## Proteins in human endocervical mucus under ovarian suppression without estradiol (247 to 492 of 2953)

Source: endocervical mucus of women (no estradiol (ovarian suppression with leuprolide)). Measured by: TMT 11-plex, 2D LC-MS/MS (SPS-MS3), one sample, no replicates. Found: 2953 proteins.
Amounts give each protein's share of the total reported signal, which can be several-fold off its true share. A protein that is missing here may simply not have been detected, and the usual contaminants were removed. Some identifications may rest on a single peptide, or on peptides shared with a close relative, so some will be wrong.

| rank | gene | protein name | share (%) |
| --- | --- | --- | --- |
| 247 | HNRNPU | Heterogeneous nuclear ribonucleoprotein U | 0.024 |
| 248 | IVL | Involucrin | 0.024 |
| 249 | TFF3 | Trefoil factor 3 | 0.024 |
| 250 | CTSH | Pro-cathepsin H | 0.024 |
| 251 | PRDX2 | Peroxiredoxin-2 | 0.024 |
| 252 | CAND1 | Cullin-associated NEDD8-dissociated protein 1 | 0.024 |
| 253 | HPRT1 | Hypoxanthine-guanine phosphoribosyltransferase | 0.023 |
| 254 | ACTR2 | Actin-related protein 2 | 0.023 |
| 255 | RPS4X | Small ribosomal subunit protein eS4, X isoform | 0.023 |
| 256 | UGP2 | UTP--glucose-1-phosphate uridylyltransferase | 0.023 |
| 257 | HSPA4 | Heat shock 70 kDa protein 4 | 0.023 |
| 258 | EFHD2 | EF-hand domain-containing protein D2 | 0.023 |
| 259 | ACLY | ATP-citrate synthase | 0.023 |
| 260 | MDH2 | Malate dehydrogenase, mitochondrial | 0.023 |
| 261 | AGR2 | Anterior gradient protein 2 homolog | 0.023 |
| 262 | SERPIND1 | Heparin cofactor 2 | 0.022 |
| 263 | IGHD | Immunoglobulin heavy constant delta | 0.022 |
| 264 | EHD1 | EH domain-containing protein 1 | 0.022 |
| 265 | EEF1G | Elongation factor 1-gamma | 0.022 |
| 266 | ATP5F1B | ATP synthase F(1) complex subunit beta, mitochondrial | 0.022 |
| 267 | GYG1 | Glycogenin-1 | 0.021 |
| 268 | ARPC5 | Actin-related protein 2/3 complex subunit 5 | 0.021 |
| 269 | PPP2R1A | Serine/threonine-protein phosphatase 2A 65 kDa regulatory subunit A alpha isoform | 0.021 |
| 270 | CYBB | NADPH oxidase 2 | 0.021 |
| 271 | IDH1 | Isocitrate dehydrogenase [NADP] cytoplasmic | 0.021 |
| 272 | IGLV3-10 | Immunoglobulin lambda variable 3-10 | 0.021 |
| 273 | CYBA | Cytochrome b-245 light chain | 0.02 |
| 274 | ARPC4 | Actin-related protein 2/3 complex subunit 4 | 0.02 |
| 275 | ARPC3 | Actin-related protein 2/3 complex subunit 3 | 0.02 |
| 276 | GANAB | Neutral alpha-glucosidase AB | 0.02 |
| 277 | NPM1 | Nucleophosmin | 0.02 |
| 278 | HK3 | Hexokinase-3 | 0.02 |
| 279 | CCT8 | T-complex protein 1 subunit theta | 0.02 |
| 280 | PON1 | Serum paraoxonase/arylesterase 1 | 0.02 |
| 281 | ARHGDIA | Rho GDP-dissociation inhibitor 1 | 0.02 |
| 282 | GOT1 | Aspartate aminotransferase, cytoplasmic | 0.02 |
| 283 | CILP | Cartilage intermediate layer protein 1 | 0.019 |
| 284 | KPNB1 | Importin subunit beta-1 | 0.019 |
| 285 | IGHV1-69 | Immunoglobulin heavy variable 1-69 | 0.019 |
| 286 | XRCC6 | X-ray repair cross-complementing protein 6 | 0.019 |
| 287 | HSPD1 | 60 kDa heat shock protein, mitochondrial | 0.019 |
| 288 | CPM | Carboxypeptidase M | 0.019 |
| 289 | CDA | Cytidine deaminase | 0.019 |
| 290 | COPA | Coatomer subunit alpha | 0.019 |
| 291 | CS | Citrate synthase, mitochondrial | 0.019 |
| 292 | PRDX1 | Peroxiredoxin-1 | 0.019 |
| 293 | SERPINB10 | Serpin B10 | 0.019 |
| 294 | EIF5A | Eukaryotic translation initiation factor 5A-1 | 0.019 |
| 295 | PRDX3 | Thioredoxin-dependent peroxide reductase, mitochondrial | 0.019 |
| 296 | HNRNPF | Heterogeneous nuclear ribonucleoprotein F | 0.018 |
| 297 | CST3 | Cystatin-C | 0.018 |
| 298 | PKP1 | Plakophilin-1 | 0.018 |
| 299 | TNC | Tenascin | 0.018 |
| 300 | C4A | Complement C4-A | 0.018 |
| 301 | PSME2 | Proteasome activator complex subunit 2 | 0.018 |
| 302 | ANXA11 | Annexin A11 | 0.018 |
| 303 | MYH14 | Myosin-14 | 0.018 |
| 304 | GSTO1 | Glutathione S-transferase omega-1 | 0.018 |
| 305 | LGALS1 | Galectin-1 | 0.018 |
| 306 | PSMB2 | Proteasome subunit beta type-2 | 0.018 |
| 307 | NCL | Nucleolin | 0.018 |
| 308 | RPS3 | Small ribosomal subunit protein uS3 | 0.018 |
| 309 | MYOF | Myoferlin | 0.017 |
| 310 | TUFM | Elongation factor Tu, mitochondrial | 0.017 |
| 311 | MACROH2A1 | Core histone macro-H2A.1 | 0.017 |
| 312 | RNASE2 | Non-secretory ribonuclease | 0.017 |
| 313 | TGM2 | Protein-glutamine gamma-glutamyltransferase 2 | 0.017 |
| 314 | TPM3 | Tropomyosin alpha-3 chain | 0.017 |
| 315 | TCP1 | T-complex protein 1 subunit alpha | 0.017 |
| 316 | RAB7A | Ras-related protein Rab-7a | 0.017 |
| 317 | GNAI2 | Guanine nucleotide-binding protein G(i) subunit alpha-2 | 0.017 |
| 318 | SERPINB5 | Serpin B5 | 0.017 |
| 319 | CCT2 | T-complex protein 1 subunit beta | 0.017 |
| 320 | BCAP31 | B-cell receptor-associated protein 31 | 0.017 |
| 321 | PSMA1 | Proteasome subunit alpha type-1 | 0.017 |
| 322 | CNN2 | Calponin-2 | 0.016 |
| 323 | MAP2K4 | Dual specificity mitogen-activated protein kinase kinase 4 | 0.016 |
| 324 | HADHA | Trifunctional enzyme subunit alpha, mitochondrial | 0.016 |
| 325 | NPC2 | NPC intracellular cholesterol transporter 2 | 0.016 |
| 326 | RPS6 | Small ribosomal subunit protein eS6 | 0.016 |
| 327 | UPF1 | Regulator of nonsense transcripts 1 | 0.016 |
| 328 | PLS3 | Plastin-3 | 0.016 |
| 329 | CRABP2 | Cellular retinoic acid-binding protein 2 | 0.016 |
| 330 | ARG1 | Arginase-1 | 0.016 |
| 331 | LGALS3 | Galectin-3 | 0.016 |
| 332 | COL1A2 | Collagen alpha-2(I) chain | 0.016 |
| 333 | CAPS | Calcyphosin | 0.016 |
| 334 | COPB1 | Coatomer subunit beta | 0.015 |
| 335 | RPLP0 | Large ribosomal subunit protein uL10 | 0.015 |
| 336 | SELENBP1 | Methanethiol oxidase | 0.015 |
| 337 | YWHAE | 14-3-3 protein epsilon | 0.015 |
| 338 | B2M | Beta-2-microglobulin | 0.015 |
| 339 | DDB1 | DNA damage-binding protein 1 | 0.015 |
| 340 | HNRNPA2B1 | Heterogeneous nuclear ribonucleoproteins A2/B1 | 0.015 |
| 341 | QSOX1 | Sulfhydryl oxidase 1 | 0.015 |
| 342 | AMBP | Protein AMBP | 0.015 |
| 343 | APCS | Serum amyloid P-component | 0.015 |
| 344 | C9 | Complement component C9 | 0.015 |
| 345 | HYOU1 | Hypoxia up-regulated protein 1 | 0.015 |
| 346 | CCT7 | T-complex protein 1 subunit eta | 0.015 |
| 347 | RPS2 | Small ribosomal subunit protein uS5 | 0.015 |
| 348 | DHX9 | ATP-dependent RNA helicase A | 0.015 |
| 349 | RPL10A | Large ribosomal subunit protein uL1 | 0.015 |
| 350 | RACK1 | Small ribosomal subunit protein RACK1 | 0.015 |
| 351 | RPN1 | Dolichyl-diphosphooligosaccharide--protein glycosyltransferase subunit 1 | 0.015 |
| 352 | RPS3A | Small ribosomal subunit protein eS1 | 0.015 |
| 353 | YARS1 | Tyrosine--tRNA ligase, cytoplasmic | 0.014 |
| 354 | RNH1 | Ribonuclease inhibitor | 0.014 |
| 355 | SERPINA4 | Kallistatin | 0.014 |
| 356 | STIP1 | Stress-induced-phosphoprotein 1 | 0.014 |
| 357 | CFI | Complement factor I | 0.014 |
| 358 | TUBB | Tubulin beta chain | 0.014 |
| 359 | MYL12B | Myosin regulatory light chain 12B | 0.014 |
| 360 | XRCC5 | X-ray repair cross-complementing protein 5 | 0.014 |
| 361 | HSPA9 | Stress-70 protein, mitochondrial | 0.014 |
| 362 | ATP6V1A | V-type proton ATPase catalytic subunit A | 0.013 |
| 363 | PTPRC | Receptor-type tyrosine-protein phosphatase C | 0.013 |
| 364 | AHCY | Adenosylhomocysteinase | 0.013 |
| 365 | CCT4 | T-complex protein 1 subunit delta | 0.013 |
| 366 | ESD | S-formylglutathione hydrolase | 0.013 |
| 367 | RTRAF | RNA transcription, translation and transport factor protein | 0.013 |
| 368 | PRKDC | DNA-dependent protein kinase catalytic subunit | 0.013 |
| 369 | ILF3 | Interleukin enhancer-binding factor 3 | 0.013 |
| 370 | HK1 | Hexokinase-1 | 0.013 |
| 371 | TPM4 | Tropomyosin alpha-4 chain | 0.013 |
| 372 | RPL5 | Large ribosomal subunit protein uL18 | 0.013 |
| 373 | FTL | Ferritin light chain | 0.013 |
| 374 | RPL18A | Large ribosomal subunit protein eL20 | 0.013 |
| 375 | PDIA6 | Protein disulfide-isomerase A6 | 0.013 |
| 376 | S100A16 | Protein S100-A16 | 0.013 |
| 377 | PGM1 | Phosphoglucomutase-1 | 0.013 |
| 378 | NCF2 | Neutrophil cytosol factor 2 | 0.013 |
| 379 | PSMA6 | Proteasome subunit alpha type-6 | 0.013 |
| 380 | CFHR1 | Complement factor H-related protein 1 | 0.012 |
| 381 | H1-0 | Histone H1.0 | 0.012 |
| 382 | F8W031 | DUF3456 domain-containing protein | 0.012 |
| 383 | MUC1 | Mucin-1 | 0.012 |
| 384 | DYNLL1 | Dynein light chain 1, cytoplasmic | 0.012 |
| 385 | CEACAM6 | Cell adhesion molecule CEACAM6 | 0.012 |
| 386 | CD63 | CD63 antigen | 0.012 |
| 387 | SERPINB6 | Serpin B6 | 0.012 |
| 388 | FTH1 | Ferritin heavy chain | 0.012 |
| 389 | VDAC2 | Non-selective voltage-gated ion channel VDAC2 | 0.012 |
| 390 | TMPRSS11D | Transmembrane protease serine 11D | 0.012 |
| 391 | ANP32B | Acidic leucine-rich nuclear phosphoprotein 32 family member B | 0.012 |
| 392 | H2AZ1 | Histone H2A.Z | 0.012 |
| 393 | ATRN | Attractin | 0.012 |
| 394 | ADH5 | Alcohol dehydrogenase class-3 | 0.012 |
| 395 | HEXB | Beta-hexosaminidase subunit beta | 0.012 |
| 396 | COPG1 | Coatomer subunit gamma-1 | 0.012 |
| 397 | PEBP1 | Phosphatidylethanolamine-binding protein 1 | 0.012 |
| 398 | NAGK | N-acetyl-D-glucosamine kinase | 0.012 |
| 399 | ASAH1 | Acid ceramidase | 0.012 |
| 400 | PROM1 | Prominin-1 | 0.012 |
| 401 | ARCN1 | Coatomer subunit delta | 0.012 |
| 402 | H3-3A | Histone H3.3 | 0.012 |
| 403 | APOE | Apolipoprotein E | 0.012 |
| 404 | ERP29 | Endoplasmic reticulum resident protein 29 | 0.012 |
| 405 | PSMA7 | Proteasome subunit alpha type-7 | 0.011 |
| 406 | YWHAH | 14-3-3 protein eta | 0.011 |
| 407 | COPB2 | Coatomer subunit beta' | 0.011 |
| 408 | RNPEP | Aminopeptidase B | 0.011 |
| 409 | ASS1 | Argininosuccinate synthase | 0.011 |
| 410 | BLVRA | Biliverdin reductase A | 0.011 |
| 411 | NT5E | 5'-nucleotidase | 0.011 |
| 412 | RPL3 | Large ribosomal subunit protein uL3 | 0.011 |
| 413 | NCF4 | Neutrophil cytosol factor 4 | 0.011 |
| 414 | FASN | Fatty acid synthase | 0.011 |
| 415 | RALA | Ras-related protein Ral-A | 0.011 |
| 416 | CNDP2 | Cytosolic non-specific dipeptidase | 0.011 |
| 417 | SFPQ | Splicing factor, proline- and glutamine-rich | 0.011 |
| 418 | SH3BGRL | Adapter SH3BGRL | 0.011 |
| 419 | RAN | GTP-binding nuclear protein Ran | 0.011 |
| 420 | CCT3 | T-complex protein 1 subunit gamma | 0.011 |
| 421 | GBP6 | Guanylate-binding protein 6 | 0.011 |
| 422 | ERO1A | ERO1-like protein alpha | 0.011 |
| 423 | IGLV1-51 | Immunoglobulin lambda variable 1-51 | 0.011 |
| 424 | Q6IE36 |  | 0.011 |
| 425 | RAB3D | Ras-related protein Rab-3D | 0.011 |
| 426 | PGLYRP1 | Peptidoglycan recognition protein 1 | 0.011 |
| 427 | HADHB | Trifunctional enzyme subunit beta, mitochondrial | 0.011 |
| 428 | APOC2 | Apolipoprotein C-II | 0.011 |
| 429 | SQOR | Sulfide:quinone oxidoreductase, mitochondrial | 0.011 |
| 430 | RNASET2 | Ribonuclease T2 | 0.011 |
| 431 | ARF3 | ADP-ribosylation factor 3 | 0.011 |
| 432 | CAPZA1 | F-actin-capping protein subunit alpha-1 | 0.011 |
| 433 | FCN1 | Ficolin-1 | 0.011 |
| 434 | PLAT | Tissue-type plasminogen activator | 0.011 |
| 435 | FCGR3A | Low affinity immunoglobulin gamma Fc region receptor III-A | 0.01 |
| 436 | CAPN2 | Calpain-2 catalytic subunit | 0.01 |
| 437 | HSPG2 | Basement membrane-specific heparan sulfate proteoglycan core protein | 0.01 |
| 438 | SERPINA6 | Corticosteroid-binding globulin | 0.01 |
| 439 | CD109 | CD109 antigen | 0.01 |
| 440 | GLUD1 | Glutamate dehydrogenase 1, mitochondrial | 0.01 |
| 441 | VIL1 | Villin-1 | 0.01 |
| 442 | AKR1A1 | Aldo-keto reductase family 1 member A1 | 0.01 |
| 443 | CHI3L1 | Chitinase-3-like protein 1 | 0.01 |
| 444 | IL1RN | Interleukin-1 receptor antagonist protein | 0.01 |
| 445 | NNT | NAD(P) transhydrogenase, mitochondrial | 0.01 |
| 446 | C2 | Complement C2 | 0.01 |
| 447 | FLOT2 | Flotillin-2 | 0.01 |
| 448 | IGHV4-4 | Immunoglobulin heavy variable 4-4 | 0.0099 |
| 449 | GOT2 | Aspartate aminotransferase, mitochondrial | 0.0099 |
| 450 | BLMH | Bleomycin hydrolase | 0.0099 |
| 451 | RAB10 | Ras-related protein Rab-10 | 0.0098 |
| 452 | CAB39 | Calcium-binding protein 39 | 0.0098 |
| 453 | MFGE8 | Lactadherin | 0.0097 |
| 454 | CLCA1 | Calcium-activated chloride channel regulator 1 | 0.0097 |
| 455 | PRKCD | Protein kinase C delta type | 0.0097 |
| 456 | IDH2 | Isocitrate dehydrogenase [NADP], mitochondrial | 0.0097 |
| 457 | GMFG | Glia maturation factor gamma | 0.0096 |
| 458 | ALOX5AP | Arachidonate 5-lipoxygenase-activating protein | 0.0096 |
| 459 | IGLV1-47 | Immunoglobulin lambda variable 1-47 | 0.0095 |
| 460 | TAGLN2 | Transgelin-2 | 0.0095 |
| 461 | RPL35A | Large ribosomal subunit protein eL33 | 0.0095 |
| 462 | ATP11B | Phospholipid-transporting ATPase IF | 0.0095 |
| 463 | TYMP | Thymidine phosphorylase | 0.0095 |
| 464 | CCT6A | T-complex protein 1 subunit zeta | 0.0095 |
| 465 | CCT5 | T-complex protein 1 subunit epsilon | 0.0094 |
| 466 | DPP4 | Dipeptidyl peptidase 4 | 0.0094 |
| 467 | PARK7 | Parkinson disease protein 7 | 0.0094 |
| 468 | ST13 | Hsc70-interacting protein | 0.0094 |
| 469 | LAP3 | Cytosol aminopeptidase | 0.0093 |
| 470 | PSMA3 | Proteasome subunit alpha type-3 | 0.0093 |
| 471 | ATP6V0A1 | V-type proton ATPase 116 kDa subunit a 1 | 0.0093 |
| 472 | PSMA4 | Proteasome subunit alpha type-4 | 0.0093 |
| 473 | RAB2A | Ras-related protein Rab-2A | 0.0093 |
| 474 | RPS9 | Small ribosomal subunit protein uS4 | 0.0093 |
| 475 | EIF4A1 | Eukaryotic initiation factor 4A-I | 0.0093 |
| 476 | GLRX | Glutaredoxin-1 | 0.0093 |
| 477 | CTSC | Dipeptidyl peptidase 1 | 0.0093 |
| 478 | ATP2A2 | Sarcoplasmic/endoplasmic reticulum calcium ATPase 2 | 0.0093 |
| 479 | CD59 | CD59 glycoprotein | 0.0092 |
| 480 | RPN2 | Dolichyl-diphosphooligosaccharide--protein glycosyltransferase subunit 2 | 0.0092 |
| 481 | USO1 | General vesicular transport factor p115 | 0.0092 |
| 482 | ANP32E | Acidic leucine-rich nuclear phosphoprotein 32 family member E | 0.0092 |
| 483 | HEXA | Beta-hexosaminidase subunit alpha | 0.0091 |
| 484 | CEACAM8 | Cell adhesion molecule CEACAM8 | 0.0091 |
| 485 | LAMC2 | Laminin subunit gamma-2 | 0.0091 |
| 486 | CRISP3 | Cysteine-rich secretory protein 3 | 0.0091 |
| 487 | HSD17B4 | Peroxisomal multifunctional enzyme type 2 | 0.009 |
| 488 | IFITM1 | Interferon-induced transmembrane protein 1 | 0.009 |
| 489 | SEMA3D | Semaphorin-3D | 0.009 |
| 490 | BST1 | ADP-ribosyl cyclase/cyclic ADP-ribose hydrolase 2 | 0.009 |
| 491 | CYRIB | CYFIP-related Rac1 interactor B | 0.009 |
| 492 | KIF5B | Kinesin-1 heavy chain | 0.0088 |